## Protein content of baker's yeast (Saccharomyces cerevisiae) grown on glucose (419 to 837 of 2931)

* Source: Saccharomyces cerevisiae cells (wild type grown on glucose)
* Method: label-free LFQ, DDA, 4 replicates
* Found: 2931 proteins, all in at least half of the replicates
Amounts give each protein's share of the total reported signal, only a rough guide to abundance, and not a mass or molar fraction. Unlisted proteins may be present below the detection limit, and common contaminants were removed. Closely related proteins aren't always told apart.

| rank | gene | accession | abundance (ppm) |
| --- | --- | --- | --- |
| 419 | RPB2 | P08518 | 360 |
| 420 | PRE5 | P40302 | 350 |
| 421 | HOM3 | P10869 | 350 |
| 422 | MBF1 | O14467 | 350 |
| 423 | NOG1 | Q02892 | 350 |
| 424 | SRO9 | P25567 | 350 |
| 425 | GLC7 | P32598 | 350 |
| 426 | PDA1 | P16387 | 350 |
| 427 | RPL4B | P49626 | 350 |
| 428 | EHT1 | P38295 | 340 |
| 429 | FRK1 | Q03002 | 340 |
| 430 | ABF2 | Q02486 | 340 |
| 431 | ADE17 | P38009 | 340 |
| 432 | ARP3 | P47117 | 330 |
| 433 | STT4 | P37297 | 330 |
| 434 | SCS2 | P40075 | 330 |
| 435 | MDH3 | P32419 | 330 |
| 436 | RPP2B | P02400 | 330 |
| 437 | FAA4 | P47912 | 330 |
| 438 | SEC63 | P14906 | 330 |
| 439 | SEC13 | Q04491 | 330 |
| 440 | SUI3 | P09064 | 320 |
| 441 | RHO1 | P06780 | 320 |
| 442 | RPP1A | P05318 | 320 |
| 443 | AHA1 | Q12449 | 320 |
| 444 | ADE16 | P54113 | 320 |
| 445 | SPT16 | P32558 | 320 |
| 446 | ALO1 | P54783 | 320 |
| 447 | SBP1 | P10080 | 320 |
| 448 | RDL1 | Q12305 | 320 |
| 449 | ARG7 | Q04728 | 320 |
| 450 | GPD2 | P41911 | 320 |
| 451 | PMT1 | P33775 | 310 |
| 452 | PGM1 | P33401 | 310 |
| 453 | GCV2 | P49095 | 310 |
| 454 | HTB2/HTB1 | P02294 | 310 |
| 455 | NAT1 | P12945 | 310 |
| 456 | CWH41 | P53008 | 310 |
| 457 | RPL26B | P53221 | 310 |
| 458 | NPL3 | Q01560 | 310 |
| 459 | PDX3 | P38075 | 310 |
| 460 | PYC2 | P32327 | 310 |
| 461 | VMA6 | P32366 | 310 |
| 462 | HSP82 | P02829 | 300 |
| 463 | ARX1 | Q03862 | 300 |
| 464 | TUB1 | P09733 | 300 |
| 465 | SHB17 | P36136 | 300 |
| 466 | SPT6 | P23615 | 300 |
| 467 | RPL33A | P05744 | 300 |
| 468 | DBP5 | P20449 | 300 |
| 469 | YHM2 | Q04013 | 300 |
| 470 | RVB1 | Q03940 | 300 |
| 471 | YPT1 | P01123 | 300 |
| 472 | CPR5 | P35176 | 300 |
| 473 | ERG9 | P29704 | 300 |
| 474 | HAM1 | P47119 | 290 |
| 475 | RPL42B/RPL42A | P0CX28 | 290 |
| 476 | CBF5 | P33322 | 290 |
| 477 | PNC1 | P53184 | 290 |
| 478 | CPS1 | P27614 | 290 |
| 479 | YOP1 | Q12402 | 290 |
| 480 | RPN5 | Q12250 | 280 |
| 481 | AIP1 | P46680 | 280 |
| 482 | TPS2 | P31688 | 280 |
| 483 | FSH1 | P38777 | 280 |
| 484 | RPP2A | P05319 | 280 |
| 485 | YGR054W | P53235 | 280 |
| 486 | HAS1 | Q03532 | 280 |
| 487 | SEC7 | P11075 | 280 |
| 488 | ARO3 | P14843 | 280 |
| 489 | PIM1 | P36775 | 280 |
| 490 | ERG11 | P10614 | 280 |
| 491 | LAP3 | Q01532 | 270 |
| 492 | ARC35 | P53731 | 270 |
| 493 | LSC1 | P53598 | 270 |
| 494 | SOD2 | P00447 | 270 |
| 495 | RPS30B/RPS30A | P0CX34 | 270 |
| 496 | STE24 | P47154 | 270 |
| 497 | RPL14A | P36105 | 270 |
| 498 | HTA2/HTA1 | P04912 | 270 |
| 499 | SFA1 | P32771 | 270 |
| 500 | HHF1 | P02309 | 270 |
| 501 | RPT1 | P33299 | 270 |
| 502 | RPN8 | Q08723 | 270 |
| 503 | RPS29A | P41057 | 270 |
| 504 | PPX1 | P38698 | 270 |
| 505 | SCL1 | P21243 | 270 |
| 506 | TPS3 | P38426 | 270 |
| 507 | PDB1 | P32473 | 260 |
| 508 | TOM40 | P23644 | 260 |
| 509 | RPS29B | P41058 | 260 |
| 510 | RPN3 | P40016 | 260 |
| 511 | GAS1 | P22146 | 260 |
| 512 | GCS1 | P35197 | 260 |
| 513 | RPT2 | P40327 | 260 |
| 514 | CDC39 | P25655 | 260 |
| 515 | TPA1 | P40032 | 260 |
| 516 | MCM3 | P24279 | 260 |
| 517 | PRS3 | P38689 | 260 |
| 518 | MTR10 | Q99189 | 250 |
| 519 | RPT6 | Q01939 | 250 |
| 520 | IMD3 | P50095 | 250 |
| 521 | POL30 | P15873 | 250 |
| 522 | EDE1 | P34216 | 250 |
| 523 | TIF6 | Q12522 | 250 |
| 524 | MCR1 | P36060 | 250 |
| 525 | SSD1 | P24276 | 250 |
| 526 | HSP10 | P38910 | 250 |
| 527 | ZPR1 | P53303 | 250 |
| 528 | NAP1 | P25293 | 250 |
| 529 | YMR027W | Q04371 | 240 |
| 530 | YRA1 | Q12159 | 240 |
| 531 | RPC40 | P07703 | 240 |
| 532 | CHO2 | P05374 | 240 |
| 533 | RBG1 | P39729 | 240 |
| 534 | PRE6 | P40303 | 240 |
| 535 | SEC4 | P07560 | 240 |
| 536 | HEM15 | P16622 | 240 |
| 537 | NDE1 | P40215 | 240 |
| 538 | SSH1 | P38353 | 230 |
| 539 | CRN1 | Q06440 | 230 |
| 540 | MYO2 | P19524 | 230 |
| 541 | TIF35 | Q04067 | 230 |
| 542 | YCP4 | P25349 | 230 |
| 543 | BMH2 | P34730 | 230 |
| 544 | SXM1 | Q04175 | 230 |
| 545 | PYC1 | P11154 | 230 |
| 546 | MCK1 | P21965 | 230 |
| 547 | TUP1 | P16649 | 230 |
| 548 | PRD1 | P25375 | 230 |
| 549 | PRS1 | P32895 | 230 |
| 550 | RPN9 | Q04062 | 230 |
| 551 | SEC18 | P18759 | 230 |
| 552 | HCR1 | Q05775 | 230 |
| 553 | RPL21B | Q12672 | 230 |
| 554 | NUP2 | P32499 | 230 |
| 555 | ATP3 | P38077 | 230 |
| 556 | HEM2 | P05373 | 230 |
| 557 | PRE9 | P23638 | 220 |
| 558 | YNR021W | P53723 | 220 |
| 559 | EXG1 | P23776 | 220 |
| 560 | ATP5 | P09457 | 220 |
| 561 | GRX2 | P17695 | 220 |
| 562 | AAP1 | P37898 | 220 |
| 563 | NUM1 | Q00402 | 220 |
| 564 | HSP78 | P33416 | 220 |
| 565 | CDS1 | P38221 | 220 |
| 566 | ECM33 | P38248 | 220 |
| 567 | ADE4 | P04046 | 220 |
| 568 | CCS1 | P40202 | 220 |
| 569 | RAS2 | P01120 | 210 |
| 570 | RPT4 | P53549 | 210 |
| 571 | GSF2 | Q04697 | 210 |
| 572 | LAT1 | P12695 | 210 |
| 573 | VAC8 | P39968 | 210 |
| 574 | BCY1 | P07278 | 210 |
| 575 | RPN7 | Q06103 | 210 |
| 576 | KAP95 | Q06142 | 210 |
| 577 | TIF4631 | P39935 | 210 |
| 578 | UBP6 | P43593 | 210 |
| 579 | RSP5 | P39940 | 210 |
| 580 | ELO3 | P40319 | 210 |
| 581 | RPT5 | P33297 | 210 |
| 582 | YBR053C | P38235 | 210 |
| 583 | YPT7 | P32939 | 210 |
| 584 | VPS13 | Q07878 | 210 |
| 585 | SNU13 | P39990 | 210 |
| 586 | PEX25 | Q02969 | 210 |
| 587 | NOP7 | P53261 | 200 |
| 588 | RPN10 | P38886 | 200 |
| 589 | YJL068C | P40363 | 200 |
| 590 | CDC3 | P32457 | 200 |
| 591 | ADE2 | P21264 | 200 |
| 592 | PRE10 | P21242 | 200 |
| 593 | UGA1 | P17649 | 200 |
| 594 | FPR3 | P38911 | 200 |
| 595 | RPL13B | P40212 | 200 |
| 596 | VTC2 | P43585 | 200 |
| 597 | FPR2 | P32472 | 200 |
| 598 | HYR1 | P40581 | 200 |
| 599 | YNL108C | P53929 | 200 |
| 600 | PUP2 | P32379 | 200 |
| 601 | NUG1 | P40010 | 190 |
| 602 | TPD3 | P31383 | 190 |
| 603 | PUB1 | P32588 | 190 |
| 604 | SEC61 | P32915 | 190 |
| 605 | KRE33 | P53914 | 190 |
| 606 | RPT3 | P33298 | 190 |
| 607 | ARP2 | P32381 | 190 |
| 608 | NNT1 | Q05874 | 190 |
| 609 | SMT3 | Q12306 | 190 |
| 610 | HCH1 | P53834 | 190 |
| 611 | NSP1 | P14907 | 190 |
| 612 | MRT4 | P33201 | 190 |
| 613 | QNS1 | P38795 | 190 |
| 614 | HEF3 | P53978 | 190 |
| 615 | PGM2 | P37012 | 190 |
| 616 | PSE1 | P32337 | 190 |
| 617 | LAP2 | Q10740 | 190 |
| 618 | RKI1 | Q12189 | 190 |
| 619 | VTC4 | P47075 | 190 |
| 620 | VMA8 | P32610 | 180 |
| 621 | LSC2 | P53312 | 180 |
| 622 | TUM1 | Q08686 | 180 |
| 623 | RPN12 | P32496 | 180 |
| 624 | NMD3 | P38861 | 180 |
| 625 | PGA3 | Q12746 | 180 |
| 626 | QRI1 | P43123 | 180 |
| 627 | NIF3 | P53081 | 180 |
| 628 | HPT1 | Q04178 | 180 |
| 629 | CHO1 | P08456 | 180 |
| 630 | KTR1 | P27810 | 180 |
| 631 | PTC2 | P39966 | 180 |
| 632 | GRX1 | P25373 | 180 |
| 633 | VPS30 | Q02948 | 180 |
| 634 | LHP1 | P33399 | 180 |
| 635 | AIM9 | P40053 | 180 |
| 636 | SLA2 | P33338 | 180 |
| 637 | SUI1 | P32911 | 180 |
| 638 | HEM1 | P09950 | 180 |
| 639 | SER2 | P42941 | 180 |
| 640 | DBP3 | P20447 | 180 |
| 641 | LCB2 | P40970 | 170 |
| 642 | TAF1 | P46677 | 170 |
| 643 | ATP4 | P05626 | 170 |
| 644 | YIP3 | P53633 | 170 |
| 645 | GIS2 | P53849 | 170 |
| 646 | APE1 | P14904 | 170 |
| 647 | RVS167 | P39743 | 170 |
| 648 | CIT2 | P08679 | 170 |
| 649 | HHT1 | P61830 | 170 |
| 650 | IKI3 | Q06706 | 170 |
| 651 | PAN5 | P38787 | 170 |
| 652 | AIM29 | P36154 | 170 |
| 653 | EFM5 | P53200 | 170 |
| 654 | RPL17B | P46990 | 170 |
| 655 | PUT2 | P07275 | 170 |
| 656 | POB3 | Q04636 | 170 |
| 657 | PRS5 | Q12265 | 170 |
| 658 | GCV1 | P48015 | 170 |
| 659 | RVB2 | Q12464 | 170 |
| 660 | STO1 | P34160 | 170 |
| 661 | RRP12 | Q12754 | 170 |
| 662 | UTR4 | P32626 | 170 |
| 663 | ERP1 | Q05359 | 170 |
| 664 | ERG27 | Q12452 | 170 |
| 665 | OST1 | P41543 | 170 |
| 666 | GGA2 | P38817 | 170 |
| 667 | YCF1 | P39109 | 160 |
| 668 | VMA10 | P48836 | 160 |
| 669 | YER156C | P40093 | 160 |
| 670 | TOM1 | Q03280 | 160 |
| 671 | BDH1 | P39714 | 160 |
| 672 | YOL057W | Q08225 | 160 |
| 673 | TCB1 | Q12466 | 160 |
| 674 | CRP1 | P38845 | 160 |
| 675 | CDC37 | P06101 | 160 |
| 676 | ZEO1 | Q08245 | 160 |
| 677 | EMI2 | Q04409 | 160 |
| 678 | RPN11 | P43588 | 160 |
| 679 | RVS161 | P25343 | 160 |
| 680 | YKR018C | P36114 | 160 |
| 681 | YBT1 | P32386 | 160 |
| 682 | ERG1 | P32476 | 160 |
| 683 | PRE1 | P22141 | 160 |
| 684 | PMT4 | P46971 | 160 |
| 685 | MTR4 | P47047 | 160 |
| 686 | ARC40 | P38328 | 160 |
| 687 | HOG1 | P32485 | 160 |
| 688 | IMD4 | P50094 | 160 |
| 689 | MRI1 | Q06489 | 160 |
| 690 | ARO7 | P32178 | 160 |
| 691 | TIF11 | P38912 | 160 |
| 692 | ECM29 | P38737 | 160 |
| 693 | CCP1 | P00431 | 160 |
| 694 | ALD5 | P40047 | 160 |
| 695 | DCS1 | Q06151 | 160 |
| 696 | DNM1 | P54861 | 150 |
| 697 | YBL036C | P38197 | 150 |
| 698 | BBC1 | P47068 | 150 |
| 699 | EMC1 | P25574 | 150 |
| 700 | WBP1 | P33767 | 150 |
| 701 | RPL33B | P41056 | 150 |
| 702 | SVF1 | Q05515 | 150 |
| 703 | PRE8 | P23639 | 150 |
| 704 | TRM82 | Q03774 | 150 |
| 705 | SRP68 | P38687 | 150 |
| 706 | NMA111 | P53920 | 150 |
| 707 | TRM1 | P15565 | 150 |
| 708 | ERV25 | P54837 | 150 |
| 709 | GPX2 | P38143 | 150 |
| 710 | GDA1 | P32621 | 150 |
| 711 | TGL1 | P34163 | 150 |
| 712 | KRE2 | P27809 | 150 |
| 713 | RDI1 | Q12434 | 150 |
| 714 | IMD2 | P38697 | 150 |
| 715 | CUB1 | Q08977 | 150 |
| 716 | PCS60 | P38137 | 150 |
| 717 | NAS6 | P50086 | 150 |
| 718 | YJL055W | P47044 | 150 |
| 719 | RPC82 | P32349 | 150 |
| 720 | SLC1 | P33333 | 150 |
| 721 | PUP3 | P25451 | 150 |
| 722 | REE1 | P40893 | 140 |
| 723 | DPL1 | Q05567 | 140 |
| 724 | EMP47 | P43555 | 140 |
| 725 | PRC1 | P00729 | 140 |
| 726 | CDC10 | P25342 | 140 |
| 727 | SSS1 | P35179 | 140 |
| 728 | SPC110 | P32380 | 140 |
| 729 | SEC17 | P32602 | 140 |
| 730 | PRE2 | P30656 | 140 |
| 731 | CTR9 | P89105 | 140 |
| 732 | PDR16 | P53860 | 140 |
| 733 | MRP8 | P35719 | 140 |
| 734 | MTC1 | P47018 | 140 |
| 735 | AIM45 | Q12480 | 140 |
| 736 | ARL1 | P38116 | 140 |
| 737 | PPT1 | P53043 | 140 |
| 738 | ERB1 | Q04660 | 140 |
| 739 | SRP72 | P38688 | 140 |
| 740 | IST2 | P38250 | 140 |
| 741 | AYR1 | P40471 | 140 |
| 742 | CDC12 | P32468 | 140 |
| 743 | UBC1 | P21734 | 140 |
| 744 | BAT2 | P47176 | 140 |
| 745 | PCM1 | P38628 | 140 |
| 746 | FET3 | P38993 | 140 |
| 747 | PRE7 | P23724 | 140 |
| 748 | PUS1 | Q12211 | 140 |
| 749 | ERG2 | P32352 | 140 |
| 750 | YPD1 | Q07688 | 140 |
| 751 | RAD23 | P32628 | 140 |
| 752 | YDL086W | Q07505 | 130 |
| 753 | BNA1 | P47096 | 130 |
| 754 | MLC1 | P53141 | 130 |
| 755 | ARF2 | P19146 | 130 |
| 756 | TRM8 | Q12009 | 130 |
| 757 | ZRT1 | P32804 | 130 |
| 758 | YOL098C | Q12496 | 130 |
| 759 | RRB1 | Q04225 | 130 |
| 760 | TMA108 | P40462 | 130 |
| 761 | APE4 | P38821 | 130 |
| 762 | PHO13 | P19881 | 130 |
| 763 | NOP2 | P40991 | 130 |
| 764 | CSR1 | Q06705 | 130 |
| 765 | RET2 | P43621 | 130 |
| 766 | NUP133 | P36161 | 130 |
| 767 | RPS21A | P0C0V8 | 130 |
| 768 | SLY1 | P22213 | 130 |
| 769 | SYP1 | P25623 | 130 |
| 770 | ATP7 | P30902 | 130 |
| 771 | STE23 | Q06010 | 130 |
| 772 | MAP2 | P38174 | 130 |
| 773 | GCD6 | P32501 | 130 |
| 774 | SFB3 | P38810 | 130 |
| 775 | NIT3 | P49954 | 130 |
| 776 | CKA2 | P19454 | 130 |
| 777 | RFA1 | P22336 | 130 |
| 778 | TPM1 | P17536 | 130 |
| 779 | OXP1 | P28273 | 130 |
| 780 | RPL26A | P05743 | 130 |
| 781 | SHE10 | P53075 | 130 |
| 782 | MET22 | P32179 | 120 |
| 783 | PRP43 | P53131 | 120 |
| 784 | ALT2 | P52892 | 120 |
| 785 | CET1 | O13297 | 120 |
| 786 | PRO1 | P32264 | 120 |
| 787 | SEC28 | P40509 | 120 |
| 788 | PRE3 | P38624 | 120 |
| 789 | RLP7 | P40693 | 120 |
| 790 | TIM50 | Q02776 | 120 |
| 791 | PHB1 | P40961 | 120 |
| 792 | LSG1 | P53145 | 120 |
| 793 | CAR1 | P00812 | 120 |
| 794 | LCB1 | P25045 | 120 |
| 795 | HXT3 | P32466 | 120 |
| 796 | SPT5 | P27692 | 120 |
| 797 | PEP1 | P32319 | 120 |
| 798 | NMT1 | P14743 | 120 |
| 799 | MYO5 | Q04439 | 120 |
| 800 | UFD2 | P54860 | 120 |
| 801 | YOR131C | Q12486 | 120 |
| 802 | UTP10 | P42945 | 120 |
| 803 | ASP1 | P38986 | 120 |
| 804 | BCP1 | Q06338 | 120 |
| 805 | GCD2 | P12754 | 120 |
| 806 | DOG2/DOG1 | P38773 | 120 |
| 807 | HIS5 | P07172 | 120 |
| 808 | UTP22 | P53254 | 120 |
| 809 | EIS1 | Q05050 | 120 |
| 810 | YPR148C | Q06523 | 120 |
| 811 | RIB5 | P38145 | 120 |
| 812 | GSY2 | P27472 | 120 |
| 813 | GGC1 | P38988 | 120 |
| 814 | EMW1 | P42842 | 120 |
| 815 | ETR1 | P38071 | 120 |
| 816 | GCN3 | P14741 | 120 |
| 817 | NTH1 | P32356 | 110 |
| 818 | MSC7 | P38694 | 110 |
| 819 | MRN1 | Q08925 | 110 |
| 820 | RPL24A | P04449 | 110 |
| 821 | APD1 | P38281 | 110 |
| 822 | MET13 | P53128 | 110 |
| 823 | STT3 | P39007 | 110 |
| 824 | VPS27 | P40343 | 110 |
| 825 | ERG26 | P53199 | 110 |
| 826 | CIR2 | Q08822 | 110 |
| 827 | GSH2 | Q08220 | 110 |
| 828 | DPH5 | P32469 | 110 |
| 829 | PHB2 | P50085 | 110 |
| 830 | NOG2 | P53742 | 110 |
| 831 | PDR5 | P33302 | 110 |
| 832 | FOL2 | P51601 | 110 |
| 833 | TRM3 | Q07527 | 110 |
| 834 | FCY1 | Q12178 | 110 |
| 835 | GET4 | Q12125 | 110 |
| 836 | PMU1 | P36069 | 110 |
| 837 | TSC13 | Q99190 | 110 |